**Proteome of Escherichia coli DH5α grown on glucose in M9 minimal medium at graded 13C enrichment (1 to 230 of 2301)**

Escherichia coli DH5α, a laboratory derivative of strain K-12, was grown for two days in M9 minimal medium with glucose as the only carbon source. The glucose was a mix of ordinary and fully 13C-labelled glucose, giving cultures at six levels of 13C enrichment from natural abundance to nearly complete labelling. The cultures served as standards for a search algorithm that identifies peptides and estimates their 13C content at the same time, since heavier labelling shifts and broadens the isotope patterns of peptides and their fragments. Proteins were digested and the peptides analysed by data-independent acquisition mass spectrometry.

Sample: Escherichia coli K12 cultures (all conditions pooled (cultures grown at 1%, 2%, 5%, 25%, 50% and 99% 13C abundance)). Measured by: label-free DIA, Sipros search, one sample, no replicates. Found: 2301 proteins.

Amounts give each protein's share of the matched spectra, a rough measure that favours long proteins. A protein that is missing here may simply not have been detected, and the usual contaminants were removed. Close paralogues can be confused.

tufA: 21000 ppm; adhE: 13000 ppm; rpsA: 9500 ppm; ompA: 9300 ppm; eno: 8500 ppm; metE: 8000 ppm; ompC: 7800 ppm; icd: 6700 ppm; pgk: 6600 ppm; aroF: 6500 ppm; fusA: 6500 ppm; purL: 6200 ppm; kduI: 6000 ppm.
dnaK: 5500 ppm; pflB: 5300 ppm; glyA: 5100 ppm; ahpC: 5000 ppm; gltB: 5000 ppm; ppc: 4900 ppm; gadA: 4900 ppm; groEL: 4800 ppm; rplA: 4600 ppm; rplL: 4500 ppm; guaB: 4500 ppm; ompX: 4300 ppm; glnA: 4300 ppm.
cysK: 4200 ppm; tsf: 4200 ppm; rplI: 3900 ppm; pykF: 3800 ppm; trpB: 3800 ppm; gapA: 3800 ppm; aspC: 3700 ppm; atpD: 3700 ppm; tig: 3600 ppm; rpoB: 3600 ppm; trpGD: 3400 ppm; trpA: 3400 ppm; acnB: 3400 ppm.
fbaA: 3300 ppm; kbp: 3200 ppm; talA: 3100 ppm; asnB: 3100 ppm; trpE: 3100 ppm; purA: 3000 ppm; thrA: 3000 ppm; rpoA: 2900 ppm; atpA: 2900 ppm; clpB: 2800 ppm; ompF: 2800 ppm; ptsI: 2700 ppm; tyrA: 2700 ppm.
serC: 2700 ppm; rplX: 2700 ppm; purH: 2600 ppm; mdh: 2600 ppm; rpoC: 2600 ppm; pnp: 2600 ppm; kduD: 2500 ppm; tktB: 2500 ppm; gpmA: 2500 ppm; ilvC: 2400 ppm; pgi: 2400 ppm; alaS: 2400 ppm; zinT: 2400 ppm.
trpC: 2400 ppm; ompT: 2400 ppm; aceE: 2300 ppm; serA: 2300 ppm; metK: 2300 ppm; lpdA: 2300 ppm; valS: 2200 ppm; entF: 2200 ppm; pheT: 2200 ppm; sdhA: 2200 ppm; glyS: 2200 ppm; sucA: 2100 ppm; dps: 2100 ppm.
rpsD: 2100 ppm; gdhA: 2100 ppm; guaA: 2100 ppm; aceF: 2100 ppm; katE: 2100 ppm; pfkA: 2000 ppm; metQ: 2000 ppm; rne: 2000 ppm; rpsM: 2000 ppm; asd: 2000 ppm; poxB: 2000 ppm; leuA: 1900 ppm; tpiA: 1900 ppm.
rplS: 1900 ppm; secA: 1900 ppm; metG: 1900 ppm; aroG: 1900 ppm; cirA: 1900 ppm; sucC: 1900 ppm; ptsG: 1900 ppm; rpsB: 1900 ppm; rpmA: 1900 ppm; gnd: 1800 ppm; uspA: 1800 ppm; aspS: 1800 ppm; ftsH: 1800 ppm.
pepD: 1700 ppm; carB: 1700 ppm; pepN: 1700 ppm; infB: 1700 ppm; rpsS: 1700 ppm; fbaB: 1700 ppm; ileS: 1700 ppm; proS: 1700 ppm; lon: 1600 ppm; gltD: 1600 ppm; gltA: 1600 ppm; gpmI: 1600 ppm; dapB: 1600 ppm.
deoB: 1600 ppm; serS: 1500 ppm; lysC: 1500 ppm; purT: 1500 ppm; glpK: 1500 ppm; thrC: 1500 ppm; pta: 1500 ppm; cspC: 1500 ppm; talB: 1500 ppm; lysS: 1500 ppm; rplF: 1500 ppm; aceA: 1500 ppm; pgm: 1500 ppm.
yeaG: 1500 ppm; ftsZ: 1400 ppm; gyrB: 1400 ppm; bipA: 1400 ppm; glpD: 1400 ppm; znuA: 1400 ppm; tktA: 1400 ppm; leuS: 1400 ppm; metH: 1400 ppm; fepA: 1400 ppm; tolC: 1400 ppm; wrbA: 1400 ppm; tpx: 1400 ppm.
pykA: 1400 ppm; nusA: 1300 ppm; glmS: 1300 ppm; kdgK: 1300 ppm; ybgI: 1300 ppm; glnS: 1300 ppm; cysJ: 1300 ppm; fabB: 1300 ppm; mfd: 1300 ppm; ydgA: 1300 ppm; gcvP: 1300 ppm; rplB: 1300 ppm; tyrB: 1300 ppm.
glgP: 1300 ppm; hldD: 1300 ppm; mtnN: 1300 ppm; rho: 1300 ppm; dppA: 1300 ppm; gyrA: 1300 ppm; pyrG: 1300 ppm; bamA: 1300 ppm; katG: 1300 ppm; prlC: 1300 ppm; rpsE: 1200 ppm; ettA: 1200 ppm; aldA: 1200 ppm.
iscS: 1200 ppm; hisS: 1200 ppm; prs: 1200 ppm; pmbA: 1200 ppm; hisB: 1200 ppm; dapD: 1200 ppm; pepA: 1200 ppm; lptD: 1200 ppm; acnA: 1200 ppm; sucD: 1200 ppm; asnS: 1200 ppm; thrS: 1200 ppm; kdsA: 1200 ppm.
ppa: 1200 ppm; rplE: 1200 ppm; rpsL: 1200 ppm; rpsK: 1100 ppm; uxaC: 1100 ppm; arcA: 1100 ppm; purD: 1100 ppm; nadE: 1100 ppm; ahpF: 1100 ppm; htpG: 1100 ppm; copA: 1100 ppm; purC: 1100 ppm; yfhM: 1100 ppm.
mdoG: 1100 ppm; leuC: 1100 ppm; proA: 1100 ppm; rnb: 1100 ppm; cysI: 1100 ppm; argG: 1100 ppm; zwf: 1100 ppm; udp: 1100 ppm; deoD: 1100 ppm; purM: 1100 ppm; tabA: 1100 ppm; pheS: 1100 ppm; rplY: 1100 ppm.
pdxB: 1100 ppm; tyrS: 1100 ppm; pckA: 1000 ppm; maeB: 1000 ppm; metL: 1000 ppm; speA: 1000 ppm; rapA: 1000 ppm; yncE: 1000 ppm; leuB: 1000 ppm; entC: 1000 ppm; dmlA: 1000 ppm; yqhD: 1000 ppm; gatZ: 1000 ppm.
eda: 1000 ppm; hisG: 1000 ppm; mukB: 1000 ppm; nuoG: 990 ppm; entB: 990 ppm; polA: 990 ppm; manX: 990 ppm; nrdA: 990 ppm; rnr: 980 ppm.

Translation factors (EF-Tu, EF-G, EF-Ts), ribosomal proteins and glycolytic enzymes such as enolase, phosphoglycerate kinase and GAPDH rank near the top, alongside the outer membrane proteins OmpA, OmpC and OmpX. Amino acid biosynthesis enzymes are prominent, including the tryptophan pathway (TrpA, TrpB, TrpE, TrpGD), MetE and glutamine synthetase, as expected for cells making all their amino acids from glucose. The fermentative enzymes AdhE and pyruvate formate-lyase (PflB) are also high, which may reflect limited oxygen in dense cultures. Values are each protein's share of spectra, pooled across all 13C levels, and are not absolute amounts.